== Ubiquitin carboxyl-terminal hydrolase 34 (Usp34) in Mus musculus ==

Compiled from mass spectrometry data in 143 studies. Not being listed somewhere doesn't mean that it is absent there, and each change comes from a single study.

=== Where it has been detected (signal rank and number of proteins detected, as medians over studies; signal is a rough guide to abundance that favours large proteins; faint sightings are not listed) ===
* B16-F10 cells | no. 740 of 7400 (1 study)
* spermatocytes | no. 950 of 7000 (1 study)
* Hepa 1-6 cells | no. 1000 of 7800 (1 study)
* NSC-34 cells | no. 960 of 6300 (1 study)
* embryo head | no. 1400 of 7400 (1 study)
* lymph node T cells | no. 1600 of 7000 (1 study)
* small intestine | no. 1600 of 6900 (1 study)
* testis | no. 1600 of 6600 (6 studies, 150 to 2500)
* Th2 cells | no. 1800 of 7200 (2 studies, 1400 to 2100)
* round spermatids | no. 1700 of 6100 (2 studies, 1200 to 2200)
* cortical astrocytes | no. 1800 of 6500 (1 study)
* ML-1 cells | no. 1900 of 7000 (1 study)
* cortical neurons | no. 1900 of 6700 (2 studies, 1700 to 2200)
* B cells | no. 2000 of 6800 (2 studies, 220 to 3800)
* spinal cord macrophages | no. 2300 of 8400 (1 study)
* pericytes | no. 1800 of 5000 (1 study)
* tendon | no. 1200 of 2300 (1 study)
* MIN6 cells | no. 2300 of 8300 (1 study)
* spermatogonia | no. 2000 of 5900 (2 studies, 1000 to 3000)
* cortical neurons (Mus musculus with West Nile virus) | no. 1800 of 4800 (1 study)
* N9 microglia | no. 2100 of 6300 (1 study)
* activated CD4+ T cells | no. 1900 of 4600 (2 studies, 1700 to 2000)
* colon epithelial cells | no. 2500 of 7300 (2 studies, 770 to 4200)
* podocytes | no. 2500 of 7400 (1 study)
* primary neurons | no. 2900 of 9200 (1 study)
* blood progenitor cells | no. 2800 of 8300 (1 study)
* activated B cells | no. 2800 of 7800 (2 studies, 2100 to 3500)
* bone marrow inflammatory monocytes | no. 2600 of 6700 (1 study)
* colon epithelium (Mus musculus with Citrobacter rodentium) | no. 2600 of 6300 (1 study)
* somites | no. 2800 of 7500 (1 study)
* retina | no. 2800 of 7300 (3 studies, 1900 to 5200)
* anterior presomitic mesoderm | no. 2900 of 7500 (1 study)
* mini-oocytes | no. 2600 of 6000 (1 study)
* MH22a cells | no. 2700 of 6300 (1 study)
* embryonic fibroblasts | no. 2800 of 6800 (9 studies, middle half 2400 to 3300)
* Th17 cells | no. 2700 of 6000 (1 study)
* brain | no. 3200 of 7800 (5 studies, 1900 to 4600)
* posterior presomitic mesoderm | no. 3200 of 7400 (1 study)
* gastruloids | no. 2700 of 5000 (1 study)
* LLC cells | no. 2800 of 5500 (1 study)
* MutuDC cells | no. 3100 of 6400 (1 study)
* bone marrow-derived macrophages | no. 3300 of 7000 (2 studies, 3000 to 3500)
* Neuro-2a cells | no. 3400 of 7200 (2 studies, 3000 to 3800)
* NIH-3T3 cells | no. 3300 of 6800 (3 studies, 2900 to 4500)
* fibroblasts | no. 3600 of 7900 (1 study)
* cortical GFP-negative cells | no. 2500 of 3900 (2 studies, 2200 to 2900)
* hippocampus | no. 3600 of 7700 (3 studies, 2700 to 4600)
* neocortex | no. 2900 of 5100 (1 study)
* embryonic stem cells | no. 3200 of 5700 (13 studies, middle half 2400 to 3400)
* striatum | no. 3900 of 8800 (1 study)
* pancreatic islets | no. 3800 of 8500 (2 studies, 3700 to 4000)
* glomeruli | no. 4300 of 9700 (1 study)
* T cells | no. 3600 of 6800 (2 studies, 3300 to 3900)
* bEnd.3 cells | no. 3300 of 5600 (1 study)
* iKras PDAC cells | no. 3200 of 5100 (1 study)
* activated splenocytes | no. 3200 of 5000 (1 study)
* Ba/F3 cells | no. 3200 of 4900 (1 study)
* skin fibroblasts | no. 3300 of 5400 (1 study)
* cytotoxic T cells | no. 3700 of 6700 (4 studies, 2000 to 4500)
* CD8+ T cells | no. 3800 of 6800 (5 studies, 2200 to 4100)
* C2C12 cells | no. 3900 of 7200 (1 study)
* embryo | no. 3500 of 5700 (1 study)
* LM3 cells | no. 3600 of 5800 (1 study)
* cerebellum | no. 4000 of 6900 (1 study)
* cerebral cortex | no. 4500 of 8600 (1 study)
* B16 cells | no. 3600 of 5600 (1 study)
* muscle stem cells | no. 4100 of 6900 (1 study)
* head | no. 3800 of 5800 (1 study)
* prefrontal cortex | no. 3900 of 6200 (1 study)
* AML cells | no. 3800 of 5600 (1 study)
* liver | no. 4300 of 7400 (7 studies, 2700 to 5200)
* kidney | no. 4400 of 7400 (4 studies, 1900 to 5000)
* tenocytes | no. 4300 of 6200 (1 study)
* hippocampal neurons | no. 4900 of 8000 (1 study)
* CD4+ T cells | no. 4700 of 7100 (5 studies, 2700 to 5000)
* spleen | no. 5100 of 7500 (3 studies, 990 to 5100)
* IMG microglial cells | no. 5200 of 7700 (2 studies, 4800 to 5600)
* hepatoma cells | no. 5600 of 8600 (1 study)
* thalamus | no. 5900 of 8800 (1 study)
* lung | no. 6100 of 9100 (2 studies, 5800 to 6400)

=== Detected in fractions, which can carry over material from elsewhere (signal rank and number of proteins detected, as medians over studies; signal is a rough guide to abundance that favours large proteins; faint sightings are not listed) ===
* induced regulatory T cells, cell surface | no. 520 of 2400 (1 study)
* early differentiated embryonic stem cells, chromatin | no. 1000 of 4200 (1 study)
* C2C12 cells, nucleus | no. 1500 of 5800 (1 study)

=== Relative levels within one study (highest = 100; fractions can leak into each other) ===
* fractions of neural stem cells: cytosol 100, whole 73, nucleus 33

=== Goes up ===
* primary B cells from mouse lymph nodes | activated vs naive | 2.1x (n=3)
* CD19+ B cells sorted from lymph nodes of adult C57BL/6 mice | LPS and IL-4 (24 h) vs naive | 1.5x (n=3)
* B cells purified from lymph nodes of adult C57BL/6 mice | anti-CD40 + IL-4 (40 h) vs naive | 2.5x (n=3)
* B cells purified from lymph nodes of adult C57BL/6 mice | anti-IgM (40 h) vs naive | 3.3x (n=3)
* B cells purified from lymph nodes of adult C57BL/6 mice | anti-IgM + anti-CD40 (40 h) vs naive | 3.4x (n=3)
* B cells purified from lymph nodes of adult C57BL/6 mice | anti-IgM + anti-CD40 + IL-4 (40 h) vs naive | 3.7x (n=3)
* B cells purified from lymph nodes of adult C57BL/6 mice | anti-IgM + IL-4 (40 h) vs naive | 3.9x (n=3)
* CD8+ T cells from wild-type mice | CD3/CD28 stimulation for 48 h vs not stimulated, Foxk1 knockout | 2.2x (n=4)
* chromatin purified by SPACE from 46C mouse embryonic stem cells | 2i + LIF medium vs serum + LIF medium | 2.3x (n=2)
* oocyte-like cells (mini-oocytes) induced in culture from mouse embryonic stem cells vs fully grown oocytes collected from ovaries of mice | 4F mini-oocytes (day 21) vs in vivo fully grown oocytes | 2.1x (n=3)
* oocyte-like cells (mini-oocytes) induced in culture from mouse embryonic stem cells vs fully grown oocytes collected from ovaries of mice | 8F mini-oocytes (day 21) vs in vivo fully grown oocytes | 1.7x (n=3)
* oocytes isolated from mouse ovaries | postnatal day 5 vs day 2 | 1.6x (n=6)

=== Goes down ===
* splenic B cells from Cd23-cre mice activated for 24 h on CD40L-expressing feeder cells with IL-4 | Eif4a1 knockout vs wild type | 1.9x (n=3)
* primary B cells from mouse lymph nodes | MYCi361 vs untreated, both activated | 1.8x (n=3)
* immortalized mouse embryonic fibroblasts | Clpp knockout plus Lonp1 knockdown vs control | quantified only in control (n=3)
* immortalized mouse embryonic fibroblasts | Lonp1 siRNA knockdown vs non-targeting siRNA, both in Clpp knockout cells | quantified only in CLPP KO (n=3)
* mouse Hepa1-6 hepatoma cells | 6-AN/Cys@ZIF-8 (24 h) vs untreated | 2.1x (n=4)
* oocytes isolated from mouse ovaries | postnatal day 15 vs day 10 | 3.1x (n=6)
* testes of adult mice | Mov10l1 conditional knockout vs littermate control | 3x (n=5)

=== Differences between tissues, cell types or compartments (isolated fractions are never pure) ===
* Mus musculus | GFP-positive interneurons vs GFP-negative cells, both sham | 3.9x higher (n=6)
* mouse neural stem cells | nucleus vs whole cell input | 2.2x lower (n=4)
* mouse neural stem cells | nucleus vs cytosol | 3x lower (n=4)

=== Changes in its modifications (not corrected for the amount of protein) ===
* S3395 phosphorylation (Q6ZQ93): quiescent primary lung fibroblasts from mice, grown to confluence in culture | 32 °C vs 37 °C, both in 350 mOsm/l medium | 1.4x higher (n=2)
* S3396 phosphorylation (Q6ZQ93): mouse Ba/F3 pro-B cells expressing JAK2 | ruxolitinib and EPO vs EPO alone, wild-type JAK2 | 1.9x higher (n=4)
* S3396 phosphorylation (Q6ZQ93): mouse NIH3T3 cell clones stably expressing human Erk1 | day 3 vs day 1 after plating, Erk1 R84H | 5.5x higher (n=3)
* S3443 phosphorylation (Q6ZQ93): mouse embryonic stem cells (E14TG2a) differentiated towards epiblast-like cells | 72 h of epiblast-like cell induction vs untreated | 2.1x lower (n=4)
* S3447 phosphorylation (Q6ZQ93): mouse 3T3-L1 adipocytes differentiated in culture | TNF vs untreated, both unstimulated | 2.2x lower (n=4)
* S3448 phosphorylation (Q6ZQ93): mouse 3T3-L1 adipocytes differentiated in culture | TNF vs untreated, both unstimulated | 3.6x lower (n=4)
* S487 phosphorylation (Q6ZQ93): mouse embryonic stem cells grown in SILAC medium | etoposide (0.5 µM, 4 h) vs untreated | 1.5x higher (n=2)
* T3418 phosphorylation (Q6ZQ93): mouse 3T3-L1 adipocytes differentiated in culture | dexamethasone vs untreated, both insulin-stimulated | 2.5x lower (n=4)
* T3420 phosphorylation (Q6ZQ93): mouse 3T3-L1 adipocytes differentiated in culture | dexamethasone vs untreated, both insulin-stimulated | 2.4x lower (n=4)
* T3420 phosphorylation (Q6ZQ93): mouse Ba/F3 pro-B cells expressing JAK2 | JAK2 V617F vs wild-type JAK2, both untreated | 1.8x higher (n=4)